== cfap20, Cilia- and flagella-associated protein 20, Xenopus laevis [Q6GPY6] ==

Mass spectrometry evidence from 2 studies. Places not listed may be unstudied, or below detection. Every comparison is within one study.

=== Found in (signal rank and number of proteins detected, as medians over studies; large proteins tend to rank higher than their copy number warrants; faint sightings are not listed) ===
oocytes	no. 1900 of 5100 (1 study)

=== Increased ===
Xenopus laevis A6-MCI kidney epithelial cells (inducible Multicilin); dexamethasone (16 h) vs not induced: 1.5× (n=3)
Xenopus laevis A6-MCI kidney epithelial cells (inducible Multicilin); dexamethasone (24 h) vs not induced: 2.8× (n=3)
Xenopus laevis A6-MCI kidney epithelial cells (inducible Multicilin); dexamethasone (48 h) vs not induced: 11× (n=3)
Xenopus laevis A6-MCI kidney epithelial cells (inducible Multicilin); dexamethasone (72 h) vs not induced: 14× (n=3)